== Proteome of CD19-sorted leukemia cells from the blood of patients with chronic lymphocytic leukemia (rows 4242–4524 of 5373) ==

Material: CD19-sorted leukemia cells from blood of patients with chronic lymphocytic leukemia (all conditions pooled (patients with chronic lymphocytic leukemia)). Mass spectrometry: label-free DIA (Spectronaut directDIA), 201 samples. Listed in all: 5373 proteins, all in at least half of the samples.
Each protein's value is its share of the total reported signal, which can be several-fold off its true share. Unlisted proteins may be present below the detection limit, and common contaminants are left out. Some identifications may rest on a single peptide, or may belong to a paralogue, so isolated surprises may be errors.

4242. LARP4B, La-related protein 4B | 6 ppm
4243. PFKFB3, 6-phosphofructo-2-kinase/fructose-2,6-bisphosphatase 3 | 6 ppm
4244. TMEM68, DGAT1/2-independent enzyme synthesizing storage lipids | 6 ppm
4245. MAPK9, Mitogen-activated protein kinase 9 | 6 ppm
4246. DCAF1, DDB1- and CUL4-associated factor 1 | 6 ppm
4247. KMT2A, Histone-lysine N-methyltransferase 2A | 6 ppm
4248. PADI4, Protein-arginine deiminase type-4 | 6 ppm
4249. CDC23, Cell division cycle protein 23 homolog | 6 ppm
4250. BMP2K, BMP-2-inducible protein kinase | 6 ppm
4251. PNPO, Pyridoxine-5'-phosphate oxidase | 6 ppm
4252. IREB2, Iron-responsive element-binding protein 2 | 5.9 ppm
4253. NOP14, Nucleolar protein 14 | 5.9 ppm
4254. NAA25, N-alpha-acetyltransferase 25, NatB auxiliary subunit | 5.9 ppm
4255. GTF2H1, General transcription factor IIH subunit 1 | 5.9 ppm
4256. ANKMY2, Ankyrin repeat and MYND domain-containing protein 2 | 5.9 ppm
4257. FBXO4, F-box only protein 4 | 5.9 ppm
4258. SIPA1L3, Signal-induced proliferation-associated 1-like protein 3 | 5.9 ppm
4259. ELP4, Elongator complex protein 4 | 5.9 ppm
4260. SLC1A5, Neutral amino acid transporter B(0) | 5.9 ppm
4261. MED11, Mediator of RNA polymerase II transcription subunit 11 | 5.9 ppm
4262. ALG9, Alpha-1,2-mannosyltransferase ALG9 | 5.9 ppm
4263. TIMM21, Mitochondrial import inner membrane translocase subunit Tim21 | 5.9 ppm
4264. CASP4, Caspase-4 | 5.9 ppm
4265. SLC25A36, Solute carrier family 25 member 36 | 5.9 ppm
4266. TFB1M, Dimethyladenosine transferase 1, mitochondrial | 5.9 ppm
4267. SIGIRR, Single Ig IL-1-related receptor | 5.9 ppm
4268. QPCTL, Glutaminyl-peptide cyclotransferase-like protein | 5.8 ppm
4269. LIG1, DNA ligase 1 | 5.8 ppm
4270. PHF11, PHD finger protein 11 | 5.8 ppm
4271. ABCC1, Multidrug resistance-associated protein 1 | 5.8 ppm
4272. MMP8, Neutrophil collagenase | 5.8 ppm
4273. ATF2, Cyclic AMP-dependent transcription factor ATF-2 | 5.8 ppm
4274. UBE4B, Ubiquitin conjugation factor E4 B | 5.8 ppm
4275. MED6, Mediator of RNA polymerase II transcription subunit 6 | 5.8 ppm
4276. STX10, Syntaxin-10 | 5.8 ppm
4277. PSPH, Phosphoserine phosphatase | 5.8 ppm
4278. TCF20, Transcription factor 20 | 5.8 ppm
4279. INF2, Inverted formin-2 | 5.8 ppm
4280. HSH2D, Hematopoietic SH2 domain-containing protein | 5.8 ppm
4281. GUF1, Translation factor GUF1, mitochondrial | 5.8 ppm
4282. ATG4B, Cysteine protease ATG4B | 5.8 ppm
4283. CASP9, Caspase-9 | 5.8 ppm
4284. SLC12A6, Solute carrier family 12 member 6 | 5.8 ppm
4285. EIF2D, Eukaryotic translation initiation factor 2D | 5.8 ppm
4286. FIBP, Acidic fibroblast growth factor intracellular-binding protein | 5.8 ppm
4287. TRABD, TraB domain-containing protein | 5.8 ppm
4288. CCDC71L, Coiled-coil domain-containing protein 71L | 5.8 ppm
4289. DENND10, DENN domain-containing protein 10 | 5.8 ppm
4290. PLCB2, 1-phosphatidylinositol 4,5-bisphosphate phosphodiesterase beta-2 | 5.8 ppm
4291. FXR2, RNA-binding protein FXR2 | 5.8 ppm
4292. KANSL3, KAT8 regulatory NSL complex subunit 3 | 5.7 ppm
4293. INTS2, Integrator complex subunit 2 | 5.7 ppm
4294. TTC9, Tetratricopeptide repeat protein 9A | 5.7 ppm
4295. PHPT1, 14 kDa phosphohistidine phosphatase | 5.7 ppm
4296. CXXC5, CXXC-type zinc finger protein 5 | 5.7 ppm
4297. LAMTOR4, Ragulator complex protein LAMTOR4 | 5.7 ppm
4298. MSL3, MSL complex subunit 3 | 5.7 ppm
4299. STK25, Serine/threonine-protein kinase 25 | 5.7 ppm
4300. URM1, Ubiquitin-related modifier 1 | 5.7 ppm
4301. GNB2, Guanine nucleotide-binding protein G(I)/G(S)/G(T) subunit beta-2 | 5.7 ppm
4302. PSMG1, Proteasome assembly chaperone 1 | 5.7 ppm
4303. VPS35L, VPS35 endosomal protein-sorting factor-like | 5.7 ppm
4304. LAIR1, Leukocyte-associated immunoglobulin-like receptor 1 | 5.7 ppm
4305. TBX21, T-box transcription factor TBX21 | 5.7 ppm
4306. UBE4A, Ubiquitin conjugation factor E4 A | 5.7 ppm
4307. ACTR8, Actin-related protein 8 | 5.7 ppm
4308. CACTIN, Splicing factor Cactin | 5.7 ppm
4309. SOAT1, Sterol O-acyltransferase 1 | 5.7 ppm
4310. TBCD, Tubulin-specific chaperone D | 5.7 ppm
4311. D2HGDH, D-2-hydroxyglutarate dehydrogenase, mitochondrial | 5.7 ppm
4312. SLC41A3, Solute carrier family 41 member 3 | 5.7 ppm
4313. RIF1, Telomere-associated protein RIF1 | 5.7 ppm
4314. DDX28, Probable ATP-dependent RNA helicase DDX28 | 5.7 ppm
4315. HNRNPA1, Heterogeneous nuclear ribonucleoprotein A1 | 5.7 ppm
4316. PMS2, Mismatch repair endonuclease PMS2 | 5.6 ppm
4317. KCMF1, E3 ubiquitin-protein ligase KCMF1 | 5.6 ppm
4318. OTUD4, OTU domain-containing protein 4 | 5.6 ppm
4319. TRAPPC11, Trafficking protein particle complex subunit 11 | 5.6 ppm
4320. MOSPD2, Motile sperm domain-containing protein 2 | 5.6 ppm
4321. EIF4E2, Eukaryotic translation initiation factor 4E type 2 | 5.6 ppm
4322. CYB5A, Cytochrome b5 | 5.6 ppm
4323. MED14, Mediator of RNA polymerase II transcription subunit 14 | 5.6 ppm
4324. NR1H2, Oxysterols receptor LXR-beta | 5.6 ppm
4325. JUNB, Transcription factor JunB | 5.6 ppm
4326. TNPO2, Transportin-2 | 5.6 ppm
4327. HDAC5, Histone deacetylase 5 | 5.6 ppm
4328. FREM2, FRAS1-related extracellular matrix protein 2 | 5.6 ppm
4329. PAXIP1, PAX-interacting protein 1 | 5.6 ppm
4330. ING5, Inhibitor of growth protein 5 | 5.6 ppm
4331. METTL15, 12S rRNA N(4)-cytidine methyltransferase METTL15 | 5.6 ppm
4332. KDM2B, Lysine-specific demethylase 2B | 5.5 ppm
4333. NISCH, Nischarin | 5.5 ppm
4334. TAF9, Transcription initiation factor TFIID subunit 9 | 5.5 ppm
4335. ITCH, E3 ubiquitin-protein ligase Itchy homolog | 5.5 ppm
4336. GNPTAB, N-acetylglucosamine-1-phosphotransferase subunits alpha/beta | 5.5 ppm
4337. NOMO2/NOMO3, BOS complex subunit NOMO2 | 5.5 ppm
4338. POLD3, DNA polymerase delta subunit 3 | 5.5 ppm
4339. CHUK, Inhibitor of nuclear factor kappa-B kinase subunit alpha | 5.5 ppm
4340. BRD1, Bromodomain-containing protein 1 | 5.5 ppm
4341. MED29, Mediator of RNA polymerase II transcription subunit 29 | 5.5 ppm
4342. SLC35E1, Solute carrier family 35 member E1 | 5.5 ppm
4343. NXT1, NTF2-related export protein 1 | 5.5 ppm
4344. FRYL, Protein furry homolog-like | 5.5 ppm
4345. CRYM, Ketimine reductase mu-crystallin | 5.5 ppm
4346. UBR2, E3 ubiquitin-protein ligase UBR2 | 5.5 ppm
4347. GPN1, GPN-loop GTPase 1 | 5.5 ppm
4348. CHMP5, Charged multivesicular body protein 5 | 5.5 ppm
4349. MAP7D1, MAP7 domain-containing protein 1 | 5.4 ppm
4350. CCNL1, Cyclin-L1 | 5.4 ppm
4351. FBXO2, F-box only protein 2 | 5.4 ppm
4352. ALDH7A1, Alpha-aminoadipic semialdehyde dehydrogenase | 5.4 ppm
4353. ACTR6, Actin-related protein 6 | 5.4 ppm
4354. CBX4, E3 SUMO-protein ligase CBX4 | 5.4 ppm
4355. GSTM1, Glutathione S-transferase Mu 1 | 5.4 ppm
4356. RHEB, GTP-binding protein Rheb | 5.4 ppm
4357. MALT1, Mucosa-associated lymphoid tissue lymphoma translocation protein 1 | 5.4 ppm
4358. VPS26B, Vacuolar protein sorting-associated protein 26B | 5.4 ppm
4359. AGO2, Protein argonaute-2 | 5.4 ppm
4360. TNFAIP8L2, Tumor necrosis factor alpha-induced protein 8-like protein 2 | 5.4 ppm
4361. WIZ, Protein Wiz | 5.4 ppm
4362. VPS52, Vacuolar protein sorting-associated protein 52 homolog | 5.4 ppm
4363. BAZ1A, Bromodomain adjacent to zinc finger domain protein 1A | 5.4 ppm
4364. SEC11C, Signal peptidase complex catalytic subunit SEC11C | 5.4 ppm
4365. HSPBP1, Hsp70-binding protein 1 | 5.4 ppm
4366. COA3, Cytochrome c oxidase assembly factor 3 homolog, mitochondrial | 5.4 ppm
4367. YTHDF3, YTH domain-containing family protein 3 | 5.4 ppm
4368. YME1L1, ATP-dependent zinc metalloprotease YME1L1 | 5.4 ppm
4369. RFXAP, Regulatory factor X-associated protein | 5.4 ppm
4370. ENDOG, Endonuclease G, mitochondrial | 5.3 ppm
4371. ZBTB4, Zinc finger and BTB domain-containing protein 4 | 5.3 ppm
4372. PRKCE, Protein kinase C epsilon type | 5.3 ppm
4373. PCMTD1, Protein-L-isoaspartate O-methyltransferase domain-containing protein 1 | 5.3 ppm
4374. MICAL3, [F-actin]-monooxygenase MICAL3 | 5.3 ppm
4375. C5orf22, UPF0489 protein C5orf22 | 5.3 ppm
4376. AFF4, AF4/FMR2 family member 4 | 5.3 ppm
4377. BIRC6, Dual E2 ubiquitin-conjugating enzyme/E3 ubiquitin-protein ligase BIRC6 | 5.3 ppm
4378. SLC12A9, Solute carrier family 12 member 9 | 5.3 ppm
4379. DDX10, Probable ATP-dependent RNA helicase DDX10 | 5.3 ppm
4380. POLR3A, DNA-directed RNA polymerase III subunit RPC1 | 5.3 ppm
4381. NGLY1, Peptide-N(4)-(N-acetyl-beta-glucosaminyl)asparagine amidase | 5.3 ppm
4382. SUN1, SUN domain-containing protein 1 | 5.3 ppm
4383. TMC6, Transmembrane channel-like protein 6 | 5.3 ppm
4384. ATP6AP2, Renin receptor | 5.3 ppm
4385. SMN1, Survival motor neuron protein | 5.3 ppm
4386. ARL6IP6, ADP-ribosylation factor-like protein 6-interacting protein 6 | 5.3 ppm
4387. LMBRD1, Lysosomal cobalamin transport escort protein LMBD1 | 5.3 ppm
4388. CEP250, Centrosome-associated protein CEP250 | 5.3 ppm
4389. CREBBP, CREB-binding protein | 5.3 ppm
4390. RBM7, RNA-binding protein 7 | 5.2 ppm
4391. CHMP3, Charged multivesicular body protein 3 | 5.2 ppm
4392. CDKN2AIPNL, CDKN2AIP N-terminal-like protein | 5.2 ppm
4393. BANP, Protein BANP | 5.2 ppm
4394. CLASP2, CLIP-associating protein 2 | 5.2 ppm
4395. ZNF131, Zinc finger protein 131 | 5.2 ppm
4396. ARID2, AT-rich interactive domain-containing protein 2 | 5.2 ppm
4397. RBM19, Probable RNA-binding protein 19 | 5.2 ppm
4398. MOCS3, Adenylyltransferase and sulfurtransferase MOCS3 | 5.2 ppm
4399. TANGO2, Transport and Golgi organization protein 2 homolog | 5.2 ppm
4400. TSC2, Tuberin | 5.2 ppm
4401. BOLA2B, bolA family member 2B | 5.2 ppm
4402. ARL2BP, ADP-ribosylation factor-like protein 2-binding protein | 5.2 ppm
4403. TRIP10, Cdc42-interacting protein 4 | 5.2 ppm
4404. CLK3, Dual specificity protein kinase CLK3 | 5.2 ppm
4405. NAT1, Arylamine N-acetyltransferase 1 | 5.2 ppm
4406. CLMN, Calmin | 5.1 ppm
4407. ELOVL1, Very long chain fatty acid elongase 1 | 5.1 ppm
4408. SELENOK, Selenoprotein K | 5.1 ppm
4409. AP1S3, AP-1 complex subunit sigma-3 | 5.1 ppm
4410. AP5M1, AP-5 complex subunit mu-1 | 5.1 ppm
4411. GIGYF1, GRB10-interacting GYF protein 1 | 5.1 ppm
4412. PYGL, Glycogen phosphorylase, liver form | 5.1 ppm
4413. MCTP2, Multiple C2 and transmembrane domain-containing protein 2 | 5.1 ppm
4414. MCM3AP, Germinal-center associated nuclear protein | 5.1 ppm
4415. DCP1A, mRNA-decapping enzyme 1A | 5.1 ppm
4416. KXD1, KxDL motif-containing protein 1 | 5.1 ppm
4417. RNF214, RING finger protein 214 | 5.1 ppm
4418. ZBTB14, Zinc finger and BTB domain-containing protein 14 | 5.1 ppm
4419. MKRN2, E3 ubiquitin-protein ligase makorin-2 | 5.1 ppm
4420. ITPKB, Inositol-trisphosphate 3-kinase B | 5.1 ppm
4421. POT1, Protection of telomeres protein 1 | 5.1 ppm
4422. BLOC1S6, Biogenesis of lysosome-related organelles complex 1 subunit 6 | 5.1 ppm
4423. MAOB, Amine oxidase [flavin-containing] B | 5.1 ppm
4424. PRKCA, Protein kinase C alpha type | 5.1 ppm
4425. ZNF276, Zinc finger protein 276 | 5.1 ppm
4426. PDLIM5, PDZ and LIM domain protein 5 | 5.1 ppm
4427. PSMG2, Proteasome assembly chaperone 2 | 5.1 ppm
4428. MIPEP, Mitochondrial intermediate peptidase | 5.1 ppm
4429. CXorf56, chromosome X open reading frame 56 | 5.1 ppm
4430. CHD8, Chromodomain-helicase-DNA-binding protein 8 | 5.1 ppm
4431. DHX40, Probable ATP-dependent RNA helicase DHX40 | 5.1 ppm
4432. CEP170, Centrosomal protein of 170 kDa | 5.1 ppm
4433. ASCC2, Activating signal cointegrator 1 complex subunit 2 | 5.1 ppm
4434. THTPA, Thiamine-triphosphatase | 5.1 ppm
4435. ANO10, Anoctamin-10 | 5.1 ppm
4436. DENND4B, DENN domain-containing protein 4B | 5 ppm
4437. HSD17B7, 3-keto-steroid reductase/17-beta-hydroxysteroid dehydrogenase 7 | 5 ppm
4438. DENND4A, C-myc promoter-binding protein | 5 ppm
4439. AFG1L, AFG1-like ATPase | 5 ppm
4440. RFTN1, Raftlin | 5 ppm
4441. BCL10, B-cell lymphoma/leukemia 10 | 5 ppm
4442. MEF2D, Myocyte-specific enhancer factor 2D | 5 ppm
4443. PPP2R5E, Serine/threonine-protein phosphatase 2A 56 kDa regulatory subunit epsilon isoform | 5 ppm
4444. VPREB3, Pre-B lymphocyte protein 3 | 5 ppm
4445. TLE4, Transducin-like enhancer protein 4 | 5 ppm
4446. MT-ND4, NADH-ubiquinone oxidoreductase chain 4 | 5 ppm
4447. ANAPC1, Anaphase-promoting complex subunit 1 | 5 ppm
4448. RARS2, Probable arginine--tRNA ligase, mitochondrial | 5 ppm
4449. TBXAS1, Thromboxane-A synthase | 5 ppm
4450. BCAT1, Branched-chain-amino-acid aminotransferase, cytosolic | 5 ppm
4451. YPEL5, Protein yippee-like 5 | 5 ppm
4452. NAA35, N-alpha-acetyltransferase 35, NatC auxiliary subunit | 5 ppm
4453. RXRB, Retinoic acid receptor RXR-beta | 5 ppm
4454. MLF2, Myeloid leukemia factor 2 | 5 ppm
4455. COPS7A, COP9 signalosome complex subunit 7a | 5 ppm
4456. DUS2, tRNA-dihydrouridine(20) synthase [NAD(P)+]-like | 5 ppm
4457. NCKIPSD, NCK-interacting protein with SH3 domain | 5 ppm
4458. PLA2G4A, Cytosolic phospholipase A2 | 5 ppm
4459. FBXL20, F-box/LRR-repeat protein 20 | 5 ppm
4460. TPM1, Tropomyosin alpha-1 chain | 4.9 ppm
4461. GCLM, Glutamate--cysteine ligase regulatory subunit | 4.9 ppm
4462. RPAP1, RNA polymerase II-associated protein 1 | 4.9 ppm
4463. MCMBP, Mini-chromosome maintenance complex-binding protein | 4.9 ppm
4464. CASC3, Protein CASC3 | 4.9 ppm
4465. CKB, Creatine kinase B-type | 4.9 ppm
4466. TRIM56, E3 ubiquitin-protein ligase TRIM56 | 4.9 ppm
4467. CCZ1/CCZ1B, Vacuolar fusion protein CCZ1 homolog | 4.9 ppm
4468. MORF4L2, Mortality factor 4-like protein 2 | 4.9 ppm
4469. MON1B, Vacuolar fusion protein MON1 homolog B | 4.9 ppm
4470. KANSL1, KAT8 regulatory NSL complex subunit 1 | 4.9 ppm
4471. TMPPE, Transmembrane protein with metallophosphoesterase domain | 4.9 ppm
4472. PASK, PAS domain-containing serine/threonine-protein kinase | 4.9 ppm
4473. SPIB, Transcription factor Spi-B | 4.9 ppm
4474. WDR59, GATOR2 complex protein WDR59 | 4.9 ppm
4475. RPUSD3, Mitochondrial mRNA pseudouridine synthase RPUSD3 | 4.9 ppm
4476. SCPEP1, Retinoid-inducible serine carboxypeptidase | 4.9 ppm
4477. GOLGA5, Golgin subfamily A member 5 | 4.8 ppm
4478. ZC3H7A, Zinc finger CCCH domain-containing protein 7A | 4.8 ppm
4479. JMJD1C, Probable JmjC domain-containing histone demethylation protein 2C | 4.8 ppm
4480. CCDC32, Coiled-coil domain-containing protein 32 | 4.8 ppm
4481. GLRX, Glutaredoxin-1 | 4.8 ppm
4482. DHX57, Putative ATP-dependent RNA helicase DHX57 | 4.8 ppm
4483. LRRC8D, Volume-regulated anion channel subunit LRRC8D | 4.8 ppm
4484. SELENOO, Protein adenylyltransferase SelO, mitochondrial | 4.8 ppm
4485. DCTN6, Dynactin subunit 6 | 4.8 ppm
4486. ATL2, Atlastin-2 | 4.8 ppm
4487. AKAP9, A-kinase anchor protein 9 | 4.8 ppm
4488. CARD8, Caspase recruitment domain-containing protein 8 | 4.8 ppm
4489. GSK3A, Glycogen synthase kinase-3 alpha | 4.8 ppm
4490. PTPN22, Tyrosine-protein phosphatase non-receptor type 22 | 4.8 ppm
4491. CIAO3, Cytosolic iron-sulfur assembly component 3 | 4.8 ppm
4492. TMEM65, Transmembrane protein 65 | 4.8 ppm
4493. TBC1D23, TBC1 domain family member 23 | 4.8 ppm
4494. CCDC137, Coiled-coil domain-containing protein 137 | 4.7 ppm
4495. ZSCAN18, Zinc finger and SCAN domain-containing protein 18 | 4.7 ppm
4496. C17orf75, Protein Njmu-R1 | 4.7 ppm
4497. SETMAR, Histone-lysine N-methyltransferase SETMAR | 4.7 ppm
4498. PSME4, Proteasome activator complex subunit 4 | 4.7 ppm
4499. SIK3, Serine/threonine-protein kinase SIK3 | 4.7 ppm
4500. SERPINH1, Serpin H1 | 4.7 ppm
4501. RPF2, Ribosome production factor 2 homolog | 4.7 ppm
4502. AGTRAP, Type-1 angiotensin II receptor-associated protein | 4.7 ppm
4503. KCTD18, BTB/POZ domain-containing protein KCTD18 | 4.7 ppm
4504. GPAA1, GPI-anchor transamidase component GPAA1 | 4.7 ppm
4505. CD81, CD81 antigen | 4.7 ppm
4506. COG2, Conserved oligomeric Golgi complex subunit 2 | 4.7 ppm
4507. SPATA5, spermatogenesis associated 5 | 4.7 ppm
4508. NCAPG, Condensin complex subunit 3 | 4.7 ppm
4509. TARSL2, threonyl-tRNA synthetase like 2 | 4.7 ppm
4510. NOP53, Ribosome biogenesis protein NOP53 | 4.7 ppm
4511. POLDIP2, Polymerase delta-interacting protein 2 | 4.7 ppm
4512. GATAD1, GATA zinc finger domain-containing protein 1 | 4.7 ppm
4513. HPS3, BLOC-2 complex member HPS3 | 4.7 ppm
4514. LRRK1, Leucine-rich repeat serine/threonine-protein kinase 1 | 4.7 ppm
4515. POLD2, DNA polymerase delta subunit 2 | 4.6 ppm
4516. CHIT1, Chitotriosidase-1 | 4.6 ppm
4517. MTG1, Mitochondrial ribosome-associated GTPase 1 | 4.6 ppm
4518. MRPL42, Large ribosomal subunit protein mL42 | 4.6 ppm
4519. ASNS, Asparagine synthetase [glutamine-hydrolyzing] | 4.6 ppm
4520. ATXN3, Ataxin-3 | 4.6 ppm
4521. MTM1, Myotubularin | 4.6 ppm
4522. CC2D1A, Coiled-coil and C2 domain-containing protein 1A | 4.6 ppm
4523. TMEM258, Dolichyl-diphosphooligosaccharide--protein glycosyltransferase subunit TMEM258 | 4.6 ppm
4524. EOGT, EGF domain-specific O-linked N-acetylglucosamine transferase | 4.6 ppm